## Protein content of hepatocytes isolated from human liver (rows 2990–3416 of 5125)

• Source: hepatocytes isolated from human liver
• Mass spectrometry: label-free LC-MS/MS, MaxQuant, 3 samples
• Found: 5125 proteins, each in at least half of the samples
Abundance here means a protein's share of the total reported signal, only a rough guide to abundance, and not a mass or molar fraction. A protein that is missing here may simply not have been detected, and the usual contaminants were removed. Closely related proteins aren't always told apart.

• FAM177A1 Protein FAM177A1 [7.6 ppm]
• PSPC1 Paraspeckle component 1 [7.5 ppm]
• PMM2 Phosphomannomutase 2 [7.5 ppm]
• YTHDF3 YTH domain-containing family protein 3 [7.5 ppm]
• C4BPB C4b-binding protein beta chain [7.5 ppm]
• HSCB Iron-sulfur cluster co-chaperone protein HscB [7.5 ppm]
• PIGO GPI ethanolamine phosphate transferase 3, catalytic subunit [7.5 ppm]
• TOMM6 Mitochondrial import receptor subunit TOM6 homolog [7.5 ppm]
• COPS5 COP9 signalosome complex subunit 5 [7.5 ppm]
• SNAP23 Synaptosomal-associated protein 23 [7.5 ppm]
• TMEM222 Transmembrane protein 222 [7.5 ppm]
• NDUFAF4 NADH dehydrogenase [ubiquinone] 1 alpha subcomplex assembly factor 4 [7.5 ppm]
• TBC1D8B TBC1 domain family member 8B [7.5 ppm]
• SNW1 SNW domain-containing protein 1 [7.5 ppm]
• SBDS Ribosome maturation protein SBDS [7.5 ppm]
• STX17 Syntaxin-17 [7.5 ppm]
• C2 Complement C2 [7.5 ppm]
• DCAF1 DDB1- and CUL4-associated factor 1 [7.4 ppm]
• CNRIP1 CB1 cannabinoid receptor-interacting protein 1 [7.4 ppm]
• RAB8A Ras-related protein Rab-8A [7.4 ppm]
• PISD Phosphatidylserine decarboxylase proenzyme, mitochondrial [7.4 ppm]
• DMXL1 DmX-like protein 1 [7.4 ppm]
• NHLRC3 NHL repeat-containing protein 3 [7.4 ppm]
• AKAP9 A-kinase anchor protein 9 [7.3 ppm]
• NFIA Nuclear factor 1 A-type [7.3 ppm]
• TOMM7 Mitochondrial import receptor subunit TOM7 homolog [7.3 ppm]
• RAPH1 Ras-associated and pleckstrin homology domains-containing protein 1 [7.3 ppm]
• DGUOK Deoxyguanosine kinase, mitochondrial [7.3 ppm]
• TCIRG1 V-type proton ATPase 116 kDa subunit a 3 [7.3 ppm]
• TRAPPC11 Trafficking protein particle complex subunit 11 [7.3 ppm]
• MTPAP Poly(A) RNA polymerase, mitochondrial [7.3 ppm]
• MPI Mannose-6-phosphate isomerase [7.3 ppm]
• SPPL2A Signal peptide peptidase-like 2A [7.3 ppm]
• MTRES1 Mitochondrial transcription rescue factor 1 [7.3 ppm]
• F11 Coagulation factor XI [7.3 ppm]
• TMEM177 Transmembrane protein 177 [7.3 ppm]
• EML1 Echinoderm microtubule-associated protein-like 1 [7.3 ppm]
• NECAP2 Adaptin ear-binding coat-associated protein 2 [7.3 ppm]
• SLC30A6 Zinc transporter 6 [7.2 ppm]
• PLEKHA4 Pleckstrin homology domain-containing family A member 4 [7.2 ppm]
• RBM17 Splicing factor 45 [7.2 ppm]
• TIMM10B Mitochondrial import inner membrane translocase subunit Tim10 B [7.2 ppm]
• ITIH3 Inter-alpha-trypsin inhibitor heavy chain H3 [7.2 ppm]
• PDE12 2',5'-phosphodiesterase 12 [7.2 ppm]
• CEBPZ CCAAT/enhancer-binding protein zeta [7.2 ppm]
• CPSF2 Cleavage and polyadenylation specificity factor subunit 2 [7.2 ppm]
• ELP2 Elongator complex protein 2 [7.2 ppm]
• CEACAM6 Cell adhesion molecule CEACAM6 [7.1 ppm]
• GCK Hexokinase-4 [7.1 ppm]
• SCAMP3 Secretory carrier-associated membrane protein 3 [7.1 ppm]
• CLN3 Battenin [7.1 ppm]
• APOA5 Apolipoprotein A-V [7.1 ppm]
• NDUFAF1 Complex I intermediate-associated protein 30, mitochondrial [7.1 ppm]
• PRCP Lysosomal Pro-X carboxypeptidase [7.1 ppm]
• SMARCD2 SWI/SNF-related matrix-associated actin-dependent regulator of chromatin subfamily D member 2 [7.1 ppm]
• DHX36 ATP-dependent DNA/RNA helicase DHX36 [7.1 ppm]
• GNS N-acetylglucosamine-6-sulfatase [7 ppm]
• ADD1 Alpha-adducin [7 ppm]
• PYROXD2 Pyridine nucleotide-disulfide oxidoreductase domain-containing protein 2 [7 ppm]
• PTPMT1 Phosphatidylglycerophosphatase and protein-tyrosine phosphatase 1 [7 ppm]
• SCYL3 Protein-associating with the carboxyl-terminal domain of ezrin [7 ppm]
• GRB2 Growth factor receptor-bound protein 2 [7 ppm]
• DYNC1LI1 Cytoplasmic dynein 1 light intermediate chain 1 [7 ppm]
• KCTD21 BTB/POZ domain-containing protein KCTD21 [7 ppm]
• ALG14 UDP-N-acetylglucosamine transferase subunit ALG14 [7 ppm]
• POGLUT3 Protein O-glucosyltransferase 3 [7 ppm]
• MRPS11 Small ribosomal subunit protein uS11m [7 ppm]
• TRAPPC3 Trafficking protein particle complex subunit 3 [7 ppm]
• HMGA1 High mobility group protein HMG-I/HMG-Y [7 ppm]
• SEC14L4 SEC14-like protein 4 [7 ppm]
• ACMSD 2-amino-3-carboxymuconate-6-semialdehyde decarboxylase [7 ppm]
• PARL Presenilin-associated rhomboid-like protein, mitochondrial [7 ppm]
• MAP1S Microtubule-associated protein 1S [7 ppm]
• PARP12 Protein mono-ADP-ribosyltransferase PARP12 [7 ppm]
• CSTF2 Cleavage stimulation factor subunit 2 [6.9 ppm]
• DIO1 Type I iodothyronine deiodinase [6.9 ppm]
• PDZD11 PDZ domain-containing protein 11 [6.9 ppm]
• EXOSC10 Exosome complex component 10 [6.9 ppm]
• BOP1 Ribosome biogenesis protein BOP1 [6.9 ppm]
• MFN1 Mitofusin-1 [6.9 ppm]
• MYCBP c-Myc-binding protein [6.9 ppm]
• BET1 BET1 homolog [6.9 ppm]
• ANO1 Anoctamin-1 [6.9 ppm]
• GRSF1 G-rich sequence factor 1 [6.9 ppm]
• GLT8D1 Glycosyltransferase 8 domain-containing protein 1 [6.9 ppm]
• TXNDC11 Thioredoxin domain-containing protein 11 [6.9 ppm]
• MRPL17 Large ribosomal subunit protein bL17m [6.9 ppm]
• GPD2 Glycerol-3-phosphate dehydrogenase, mitochondrial [6.9 ppm]
• DSG2 Desmoglein-2 [6.8 ppm]
• SERPINA4 Kallistatin [6.8 ppm]
• MME Neprilysin [6.8 ppm]
• HEATR1 HEAT repeat-containing protein 1 [6.8 ppm]
• FUOM Fucose mutarotase [6.8 ppm]
• FTSJ3 pre-rRNA 2'-O-ribose RNA methyltransferase FTSJ3 [6.8 ppm]
• MTUS1 Microtubule-associated tumor suppressor 1 [6.8 ppm]
• GSDMD Gasdermin-D [6.8 ppm]
• CUL1 Cullin-1 [6.8 ppm]
• PPP1CC Serine/threonine-protein phosphatase PP1-gamma catalytic subunit [6.8 ppm]
• NT5DC1 5'-nucleotidase domain-containing protein 1 [6.8 ppm]
• ZC3H14 Zinc finger CCCH domain-containing protein 14 [6.8 ppm]
• ARID1A AT-rich interactive domain-containing protein 1A [6.7 ppm]
• UBE2J1 Ubiquitin-conjugating enzyme E2 J1 [6.7 ppm]
• FAM98B Protein FAM98B [6.7 ppm]
• ZNF598 E3 ubiquitin-protein ligase ZNF598 [6.7 ppm]
• GRAMD4 GRAM domain-containing protein 4 [6.7 ppm]
• PHLDB2 Pleckstrin homology-like domain family B member 2 [6.7 ppm]
• AFM Afamin [6.7 ppm]
• PROC Vitamin K-dependent protein C [6.6 ppm]
• EIF2A Eukaryotic translation initiation factor 2A [6.6 ppm]
• LYRM1 LYR motif-containing protein 1 [6.6 ppm]
• ERLEC1 Endoplasmic reticulum lectin 1 [6.6 ppm]
• LRRC41 Leucine-rich repeat-containing protein 41 [6.6 ppm]
• COX17 Cytochrome c oxidase copper chaperone [6.6 ppm]
• DNAJC16 DnaJ homolog subfamily C member 16 [6.6 ppm]
• TMEM161A Transmembrane protein 161A [6.6 ppm]
• PLPP1 Phospholipid phosphatase 1 [6.6 ppm]
• ZBTB20 Zinc finger and BTB domain-containing protein 20 [6.6 ppm]
• RAP1A Ras-related protein Rap-1A [6.6 ppm]
• SCAF11 Protein SCAF11 [6.6 ppm]
• QRSL1 Glutamyl-tRNA(Gln) amidotransferase subunit A, mitochondrial [6.6 ppm]
• TRIM23 E3 ubiquitin-protein ligase TRIM23 [6.6 ppm]
• SLC2A13 Proton myo-inositol cotransporter [6.6 ppm]
• EDEM2 ER degradation-enhancing alpha-mannosidase-like protein 2 [6.5 ppm]
• FOCAD Focadhesin [6.5 ppm]
• LARP1B La-related protein 1B [6.5 ppm]
• PDK3 [Pyruvate dehydrogenase (acetyl-transferring)] kinase isozyme 3, mitochondrial [6.5 ppm]
• SPAG9 C-Jun-amino-terminal kinase-interacting protein 4 [6.5 ppm]
• PFAS Phosphoribosylformylglycinamidine synthase [6.5 ppm]
• CA14 Carbonic anhydrase 14 [6.5 ppm]
• ABHD12 Lysophosphatidylserine lipase ABHD12 [6.5 ppm]
• VPS35L VPS35 endosomal protein-sorting factor-like [6.5 ppm]
• NRP2 Neuropilin-2 [6.5 ppm]
• RNASE2 Non-secretory ribonuclease [6.5 ppm]
• RBM12 RNA-binding protein 12 [6.5 ppm]
• HBS1L HBS1-like protein [6.5 ppm]
• AHCYL1 S-adenosylhomocysteine hydrolase-like protein 1 [6.5 ppm]
• AKR1B10 Aldo-keto reductase family 1 member B10 [6.5 ppm]
• RCC1L RCC1-like G exchanging factor-like protein [6.4 ppm]
• USP47 Ubiquitin carboxyl-terminal hydrolase 47 [6.4 ppm]
• CSNK2A2 Casein kinase II subunit alpha' [6.4 ppm]
• YY1 Transcriptional repressor protein YY1 [6.4 ppm]
• TRAPPC5 Trafficking protein particle complex subunit 5 [6.4 ppm]
• MRPL53 Large ribosomal subunit protein mL53 [6.4 ppm]
• RTP3 Receptor-transporting protein 3 [6.4 ppm]
• BNIP3 BCL2/adenovirus E1B 19 kDa protein-interacting protein 3 [6.4 ppm]
• UBA3 NEDD8-activating enzyme E1 catalytic subunit [6.4 ppm]
• AKAP13 A-kinase anchor protein 13 [6.4 ppm]
• MRPS10 Small ribosomal subunit protein uS10m [6.4 ppm]
• VAV2 Guanine nucleotide exchange factor VAV2 [6.4 ppm]
• FNDC3B Fibronectin type III domain-containing protein 3B [6.4 ppm]
• OPTN Optineurin [6.3 ppm]
• CUL5 Cullin-5 [6.3 ppm]
• UBAP2L Ubiquitin-associated protein 2-like [6.3 ppm]
• COPS8 COP9 signalosome complex subunit 8 [6.3 ppm]
• FGD4 FYVE, RhoGEF and PH domain-containing protein 4 [6.3 ppm]
• GUF1 Translation factor GUF1, mitochondrial [6.3 ppm]
• ADSL Adenylosuccinate lyase [6.3 ppm]
• FAM98C Protein FAM98C [6.3 ppm]
• TPST2 Protein-tyrosine sulfotransferase 2 [6.3 ppm]
• TMEM179B Transmembrane protein 179B [6.3 ppm]
• MLF2 Myeloid leukemia factor 2 [6.3 ppm]
• ANAPC2 Anaphase-promoting complex subunit 2 [6.3 ppm]
• UBA2 SUMO-activating enzyme subunit 2 [6.3 ppm]
• NEDD8/MDP1 Ubiquitin-like protein NEDD8 [6.3 ppm]
• XPC DNA repair protein complementing XP-C cells [6.3 ppm]
• UFM1 Ubiquitin-fold modifier 1 [6.3 ppm]
• IRF2BP2 Interferon regulatory factor 2-binding protein 2 [6.2 ppm]
• RRP8 Ribosomal RNA-processing protein 8 [6.2 ppm]
• CCDC22 Coiled-coil domain-containing protein 22 [6.2 ppm]
• SF3B5 Splicing factor 3B subunit 5 [6.2 ppm]
• ADCK5 Uncharacterized aarF domain-containing protein kinase 5 [6.2 ppm]
• TRMT61B tRNA (adenine(58)-N(1))-methyltransferase, mitochondrial [6.2 ppm]
• KDM1A Lysine-specific histone demethylase 1A [6.2 ppm]
• ABHD5 1-acylglycerol-3-phosphate O-acyltransferase ABHD5 [6.2 ppm]
• NMNAT1 Nicotinamide/nicotinic acid mononucleotide adenylyltransferase 1 [6.2 ppm]
• TFB1M Dimethyladenosine transferase 1, mitochondrial [6.2 ppm]
• FHIT Bis(5'-adenosyl)-triphosphatase [6.2 ppm]
• COPS6 COP9 signalosome complex subunit 6 [6.2 ppm]
• VPS26A Vacuolar protein sorting-associated protein 26A [6.2 ppm]
• PDE3B cGMP-inhibited 3',5'-cyclic phosphodiesterase 3B [6.1 ppm]
• GRINA Protein lifeguard 1 [6.1 ppm]
• CDKN2AIP CDKN2A-interacting protein [6.1 ppm]
• COG5 Conserved oligomeric Golgi complex subunit 5 [6.1 ppm]
• SNX27 Sorting nexin-27 [6.1 ppm]
• UQCC1 Ubiquinol-cytochrome c reductase complex assembly factor 1 [6.1 ppm]
• KPNA4 Importin subunit alpha-3 [6.1 ppm]
• MRPL50 Large ribosomal subunit protein mL50 [6.1 ppm]
• CYRIB CYFIP-related Rac1 interactor B [6.1 ppm]
• COG7 Conserved oligomeric Golgi complex subunit 7 [6.1 ppm]
• ATP6V1C1 V-type proton ATPase subunit C 1 [6.1 ppm]
• PTRH1 Peptidyl-tRNA hydrolase [6.1 ppm]
• CTSF Cathepsin F [6.1 ppm]
• SLC2A8 Solute carrier family 2, facilitated glucose transporter member 8 [6.1 ppm]
• WDR18 WD repeat-containing protein 18 [6.1 ppm]
• SCYL2 SCY1-like protein 2 [6.1 ppm]
• MRPS18B Small ribosomal subunit protein mS40 [6 ppm]
• SMIM12 Small integral membrane protein 12 [6 ppm]
• EXOSC5 Exosome complex component RRP46 [6 ppm]
• APPL1 DCC-interacting protein 13-alpha [6 ppm]
• NOP10 H/ACA ribonucleoprotein complex subunit 3 [6 ppm]
• RAB35 Ras-related protein Rab-35 [6 ppm]
• QNG1 Queuosine 5'-phosphate N-glycosylase/hydrolase [6 ppm]
• WDR46 WD repeat-containing protein 46 [6 ppm]
• MRPL40 Large ribosomal subunit protein mL40 [6 ppm]
• ZC3H11A Zinc finger CCCH domain-containing protein 11A [6 ppm]
• DNAJC8 DnaJ homolog subfamily C member 8 [6 ppm]
• SLC30A9 Proton-coupled zinc antiporter SLC30A9, mitochondrial [6 ppm]
• TMEM9 Proton-transporting V-type ATPase complex assembly regulator TMEM9 [6 ppm]
• ATP7B Copper-transporting ATPase 2 [6 ppm]
• ANKRD28 Serine/threonine-protein phosphatase 6 regulatory ankyrin repeat subunit A [6 ppm]
• YME1L1 ATP-dependent zinc metalloprotease YME1L1 [6 ppm]
• DDX28 Probable ATP-dependent RNA helicase DDX28 [6 ppm]
• UNC45A Protein unc-45 homolog A [6 ppm]
• WDFY1 WD repeat and FYVE domain-containing protein 1 [6 ppm]
• NUTF2 Nuclear transport factor 2 [6 ppm]
• PHF5A PHD finger-like domain-containing protein 5A [5.9 ppm]
• RRAGC Ras-related GTP-binding protein C [5.9 ppm]
• KEAP1 Kelch-like ECH-associated protein 1 [5.9 ppm]
• RBM22 Pre-mRNA-splicing factor RBM22 [5.9 ppm]
• RRP9 U3 small nucleolar RNA-interacting protein 2 [5.9 ppm]
• OSBPL8 Oxysterol-binding protein-related protein 8 [5.9 ppm]
• ROCK2 Rho-associated protein kinase 2 [5.9 ppm]
• MRM3 rRNA methyltransferase 3, mitochondrial [5.9 ppm]
• MCM7 DNA replication licensing factor MCM7 [5.9 ppm]
• PSMD9 26S proteasome non-ATPase regulatory subunit 9 [5.9 ppm]
• MLIP Muscular LMNA-interacting protein [5.9 ppm]
• VASP Vasodilator-stimulated phosphoprotein [5.9 ppm]
• DRAM2 DNA damage-regulated autophagy modulator protein 2 [5.9 ppm]
• RPTOR Regulatory-associated protein of mTOR [5.9 ppm]
• LYPLA2 Acyl-protein thioesterase 2 [5.9 ppm]
• HPR Haptoglobin-related protein [5.9 ppm]
• TOM1L1 TOM1-like protein 1 [5.9 ppm]
• MPRIP Myosin phosphatase Rho-interacting protein [5.9 ppm]
• ISCU Iron-sulfur cluster assembly enzyme ISCU [5.9 ppm]
• COPG2 Coatomer subunit gamma-2 [5.8 ppm]
• TRIR Telomerase RNA component interacting RNase [5.8 ppm]
• MAN1B1 Endoplasmic reticulum mannosyl-oligosaccharide 1,2-alpha-mannosidase [5.8 ppm]
• RNF31 E3 ubiquitin-protein ligase RNF31 [5.8 ppm]
• CRNKL1 Crooked neck-like protein 1 [5.8 ppm]
• AGPAT1 1-acyl-sn-glycerol-3-phosphate acyltransferase alpha [5.8 ppm]
• PCNP PEST proteolytic signal-containing nuclear protein [5.8 ppm]
• ATG2A Autophagy-related protein 2 homolog A [5.8 ppm]
• BMS1 Ribosome biogenesis protein BMS1 homolog [5.8 ppm]
• RALGAPA2 Ral GTPase-activating protein subunit alpha-2 [5.8 ppm]
• MRPS33 Small ribosomal subunit protein mS33 [5.8 ppm]
• CD46 Membrane cofactor protein [5.8 ppm]
• UCHL5 Ubiquitin carboxyl-terminal hydrolase isozyme L5 [5.8 ppm]
• F8 Coagulation factor VIII [5.8 ppm]
• ARMT1 Damage-control phosphatase ARMT1 [5.7 ppm]
• SCAMP1 Secretory carrier-associated membrane protein 1 [5.7 ppm]
• GBA2 Non-lysosomal glucosylceramidase [5.7 ppm]
• MINPP1 Multiple inositol polyphosphate phosphatase 1 [5.7 ppm]
• SERPINA10 Protein Z-dependent protease inhibitor [5.7 ppm]
• HLA-C HLA class I histocompatibility antigen, C alpha chain [5.7 ppm]
• TNFAIP8L1 Tumor necrosis factor alpha-induced protein 8-like protein 1 [5.7 ppm]
• RHOG Rho-related GTP-binding protein RhoG [5.7 ppm]
• CGREF1 Cell growth regulator with EF hand domain protein 1 [5.7 ppm]
• CCDC9 Coiled-coil domain-containing protein 9 [5.7 ppm]
• MYO5A Unconventional myosin-Va [5.7 ppm]
• RALA Ras-related protein Ral-A [5.7 ppm]
• SREBF1 Sterol regulatory element-binding protein 1 [5.7 ppm]
• KANK2 KN motif and ankyrin repeat domain-containing protein 2 [5.7 ppm]
• SMARCE1 SWI/SNF-related matrix-associated actin-dependent regulator of chromatin subfamily E member 1 [5.7 ppm]
• PELO Protein pelota homolog [5.7 ppm]
• TBC1D23 TBC1 domain family member 23 [5.6 ppm]
• SLC12A7 Solute carrier family 12 member 7 [5.6 ppm]
• SULT1A2 Sulfotransferase 1A2 [5.6 ppm]
• DRG2 Developmentally-regulated GTP-binding protein 2 [5.6 ppm]
• TDO2 Tryptophan 2,3-dioxygenase [5.6 ppm]
• MYADM Myeloid-associated differentiation marker [5.6 ppm]
• CRYM Ketimine reductase mu-crystallin [5.6 ppm]
• NFKB1 Nuclear factor NF-kappa-B p105 subunit [5.6 ppm]
• NOS1AP Carboxyl-terminal PDZ ligand of neuronal nitric oxide synthase protein [5.6 ppm]
• FHIP2B FHF complex subunit HOOK-interacting protein 2B [5.6 ppm]
• RPRD1B Regulation of nuclear pre-mRNA domain-containing protein 1B [5.6 ppm]
• TXNDC15 Thioredoxin domain-containing protein 15 [5.6 ppm]
• SLK STE20-like serine/threonine-protein kinase [5.6 ppm]
• MYD88 Myeloid differentiation primary response protein MyD88 [5.6 ppm]
• CNNM3 Metal transporter CNNM3 [5.6 ppm]
• RAB2B Ras-related protein Rab-2B [5.5 ppm]
• PPIH Peptidyl-prolyl cis-trans isomerase H [5.5 ppm]
• NUP54 Nucleoporin p54 [5.5 ppm]
• TIMM21 Mitochondrial import inner membrane translocase subunit Tim21 [5.5 ppm]
• PPP4R3A Serine/threonine-protein phosphatase 4 regulatory subunit 3A [5.5 ppm]
• XAB2 Pre-mRNA-splicing factor SYF1 [5.5 ppm]
• ARFGAP3 ADP-ribosylation factor GTPase-activating protein 3 [5.5 ppm]
• SDCBP Syntenin-1 [5.5 ppm]
• LMBRD2 G-protein coupled receptor-associated protein LMBRD2 [5.5 ppm]
• CZIB CXXC motif containing zinc binding protein [5.5 ppm]
• MCC Colorectal mutant cancer protein [5.5 ppm]
• PTPRF Receptor-type tyrosine-protein phosphatase F [5.5 ppm]
• MAPRE1 Microtubule-associated protein RP/EB family member 1 [5.5 ppm]
• ATP6V1E1 V-type proton ATPase subunit E 1 [5.4 ppm]
• MRPS24 Small ribosomal subunit protein uS3m [5.4 ppm]
• DDX41 Probable ATP-dependent RNA helicase DDX41 [5.4 ppm]
• NDUFA3 NADH dehydrogenase [ubiquinone] 1 alpha subcomplex subunit 3 [5.4 ppm]
• DHX16 Pre-mRNA-splicing factor ATP-dependent RNA helicase DHX16 [5.4 ppm]
• GEMIN4 Gem-associated protein 4 [5.4 ppm]
• RBM42 RNA-binding protein 42 [5.4 ppm]
• MCM2 DNA replication licensing factor MCM2 [5.4 ppm]
• THOC1 THO complex subunit 1 [5.4 ppm]
• CYP2A7 Cytochrome P450 2A7 [5.4 ppm]
• SP100 Nuclear autoantigen Sp-100 [5.4 ppm]
• BGN Biglycan [5.4 ppm]
• RBM28 RNA-binding protein 28 [5.4 ppm]
• FHIP1B FHF complex subunit HOOK-interacting protein 1B [5.4 ppm]
• EGLN1 Egl nine homolog 1 [5.4 ppm]
• OXNAD1 Oxidoreductase NAD-binding domain-containing protein 1 [5.4 ppm]
• TMEM186 Transmembrane protein 186 [5.4 ppm]
• GALNT1 Polypeptide N-acetylgalactosaminyltransferase 1 [5.4 ppm]
• PCSK6 Proprotein convertase subtilisin/kexin type 6 [5.3 ppm]
• RXRA Retinoic acid receptor RXR-alpha [5.3 ppm]
• C1orf226 Uncharacterized protein C1orf226 [5.3 ppm]
• CTDP1 RNA polymerase II subunit A C-terminal domain phosphatase [5.3 ppm]
• PRRC2A Protein PRRC2A [5.3 ppm]
• ENTPD8 Ectonucleoside triphosphate diphosphohydrolase 8 [5.3 ppm]
• XPNPEP1 Xaa-Pro aminopeptidase 1 [5.3 ppm]
• EPN1 Epsin-1 [5.3 ppm]
• COG1 Conserved oligomeric Golgi complex subunit 1 [5.3 ppm]
• MT-ND4L NADH-ubiquinone oxidoreductase chain 4L [5.3 ppm]
• TMEM14C Transmembrane protein 14C [5.3 ppm]
• WARS2 Tryptophan--tRNA ligase, mitochondrial [5.3 ppm]
• YBX3 Y-box-binding protein 3 [5.3 ppm]
• AVL9 Late secretory pathway protein AVL9 homolog [5.3 ppm]
• GBA3 Cytosolic beta-glucosidase [5.3 ppm]
• FASTKD2 FAST kinase domain-containing protein 2, mitochondrial [5.3 ppm]
• TIMM10 Mitochondrial import inner membrane translocase subunit Tim10 [5.3 ppm]
• DNAJB9 DnaJ homolog subfamily B member 9 [5.2 ppm]
• GATAD2B Transcriptional repressor p66-beta [5.2 ppm]
• RNF14 E3 ubiquitin-protein ligase RNF14 [5.2 ppm]
• ZC3H7B Zinc finger CCCH domain-containing protein 7B [5.2 ppm]
• IRF9 Interferon regulatory factor 9 [5.2 ppm]
• SYS1 Protein SYS1 homolog [5.2 ppm]
• PRPF38A Pre-mRNA-splicing factor 38A [5.2 ppm]
• PTPN6 Tyrosine-protein phosphatase non-receptor type 6 [5.2 ppm]
• ISG15 Ubiquitin-like protein ISG15 [5.2 ppm]
• SERPINB6 Serpin B6 [5.2 ppm]
• DENR Density-regulated protein [5.2 ppm]
• BRCC3 Lys-63-specific deubiquitinase BRCC36 [5.2 ppm]
• PPP2R1B Serine/threonine-protein phosphatase 2A 65 kDa regulatory subunit A beta isoform [5.2 ppm]
• COX18 Cytochrome c oxidase assembly protein COX18, mitochondrial [5.2 ppm]
• NIPSNAP2 Protein NipSnap homolog 2 [5.2 ppm]
• TRAPPC9 Trafficking protein particle complex subunit 9 [5.2 ppm]
• ABCC1 Multidrug resistance-associated protein 1 [5.2 ppm]
• CBX5 Chromobox protein homolog 5 [5.2 ppm]
• COMMD5 COMM domain-containing protein 5 [5.1 ppm]
• LZIC Protein LZIC [5.1 ppm]
• YLPM1 YLP motif-containing protein 1 [5.1 ppm]
• EML2 Echinoderm microtubule-associated protein-like 2 [5.1 ppm]
• POLR1C DNA-directed RNA polymerases I and III subunit RPAC1 [5.1 ppm]
• GPAT3 Glycerol-3-phosphate acyltransferase 3 [5.1 ppm]
• ANTXR2 Anthrax toxin receptor 2 [5.1 ppm]
• PTPN11 Tyrosine-protein phosphatase non-receptor type 11 [5.1 ppm]
• ADD3 Gamma-adducin [5.1 ppm]
• DPY30 Protein dpy-30 homolog [5.1 ppm]
• MBD2 Methyl-CpG-binding domain protein 2 [5.1 ppm]
• GM2A Ganglioside GM2 activator [5.1 ppm]
• ZFPL1 Zinc finger protein-like 1 [5.1 ppm]
• HARS2 Histidine--tRNA ligase, mitochondrial [5.1 ppm]
• HEATR5B HEAT repeat-containing protein 5B [5.1 ppm]
• GCC2 GRIP and coiled-coil domain-containing protein 2 [5.1 ppm]
• KIAA0319L Dyslexia-associated protein KIAA0319-like protein [5.1 ppm]
• GALNS N-acetylgalactosamine-6-sulfatase [5.1 ppm]
• MRPL22 Large ribosomal subunit protein uL22m [5.1 ppm]
• TLR3 Toll-like receptor 3 [5.1 ppm]
• SEPTIN6 Septin-6 [5 ppm]
• RHOB Rho-related GTP-binding protein RhoB [5 ppm]
• ANO6 Anoctamin-6 [5 ppm]
• FMR1 Fragile X messenger ribonucleoprotein 1 [5 ppm]
• UNC93B1 Protein unc-93 homolog B1 [5 ppm]
• BAG3 BAG family molecular chaperone regulator 3 [5 ppm]
• POLRMT DNA-directed RNA polymerase, mitochondrial [5 ppm]
• ARRDC1 Arrestin domain-containing protein 1 [5 ppm]
• CD59 CD59 glycoprotein [5 ppm]
• COIL Coilin [5 ppm]
• TRIM14 Tripartite motif-containing protein 14 [5 ppm]
• AGO3 Protein argonaute-3 [5 ppm]
• TAP1 Antigen peptide transporter 1 [5 ppm]
• ZC3H18 Zinc finger CCCH domain-containing protein 18 [5 ppm]
• PIK3R4 Phosphoinositide 3-kinase regulatory subunit 4 [5 ppm]
• WDR24 GATOR2 complex protein WDR24 [5 ppm]
• ESPN Espin [5 ppm]
• CPB2 Carboxypeptidase B2 [4.9 ppm]
• RAF1 RAF proto-oncogene serine/threonine-protein kinase [4.9 ppm]
• ABCA1 Phospholipid-transporting ATPase ABCA1 [4.9 ppm]
• GTF3C2 General transcription factor 3C polypeptide 2 [4.9 ppm]
• DUT Deoxyuridine 5'-triphosphate nucleotidohydrolase, mitochondrial [4.9 ppm]
• ALG10/ALG10B Dol-P-Glc:Glc(2)Man(9)GlcNAc(2)-PP-Dol alpha-1,2-glucosyltransferase [4.9 ppm]
• AP1S1 AP-1 complex subunit sigma-1A [4.9 ppm]
• FAM20C Extracellular serine/threonine protein kinase FAM20C [4.9 ppm]
• CCDC86 Coiled-coil domain-containing protein 86 [4.9 ppm]
• COPS7A COP9 signalosome complex subunit 7a [4.9 ppm]
• CTIF CBP80/20-dependent translation initiation factor [4.9 ppm]
• POMGNT2 Protein O-linked-mannose beta-1,4-N-acetylglucosaminyltransferase 2 [4.9 ppm]
• RBM10 RNA-binding protein 10 [4.9 ppm]
• HSD17B14 L-fucose dehydrogenase [4.9 ppm]
• SFT2D3 Vesicle transport protein SFT2C [4.9 ppm]
• UGT3A1 UDP-glucuronosyltransferase 3A1 [4.9 ppm]
• RBFOX2 RNA binding protein fox-1 homolog 2 [4.9 ppm]
• NRDC Nardilysin [4.9 ppm]
• AGFG2 Arf-GAP domain and FG repeat-containing protein 2 [4.9 ppm]
• STAG2 Cohesin subunit SA-2 [4.9 ppm]
• SLC46A1 Proton-coupled folate transporter [4.9 ppm]
• TMEM160 Transmembrane protein 160 [4.9 ppm]
• PNPLA7 Patatin-like phospholipase domain-containing protein 7 [4.9 ppm]
• LIMD1 LIM domain-containing protein 1 [4.9 ppm]
• MMS19 MMS19 nucleotide excision repair protein homolog [4.8 ppm]
• MT2A/MT1X/MT1G Metallothionein-2 [4.8 ppm]
• CEBPB CCAAT/enhancer-binding protein beta [4.8 ppm]
• MTIF2 Translation initiation factor IF-2, mitochondrial [4.8 ppm]
• NDC1 Nucleoporin NDC1 [4.8 ppm]
• LGALS7 Galectin-7 [4.8 ppm]
• PDE4DIP Myomegalin [4.8 ppm]
• CLASP1 CLIP-associating protein 1 [4.8 ppm]
• UBR5 E3 ubiquitin-protein ligase UBR5 [4.8 ppm]
• MRPL9 Large ribosomal subunit protein bL9m [4.8 ppm]
• SULT1E1 Sulfotransferase 1E1 [4.8 ppm]
• RPF2 Ribosome production factor 2 homolog [4.8 ppm]
• GIPC2 PDZ domain-containing protein GIPC2 [4.8 ppm]
• GPR180 Integral membrane protein GPR180 [4.8 ppm]
• AHCTF1 Protein ELYS [4.8 ppm]
• PPP1R10 Serine/threonine-protein phosphatase 1 regulatory subunit 10 [4.8 ppm]
• AGFG1 Arf-GAP domain and FG repeat-containing protein 1 [4.8 ppm]
• NAA15 N-alpha-acetyltransferase 15, NatA auxiliary subunit [4.8 ppm]
• MRPL10 Large ribosomal subunit protein uL10m [4.8 ppm]
• ABI1 Abl interactor 1 [4.8 ppm]
• PDCD10 Programmed cell death protein 10 [4.8 ppm]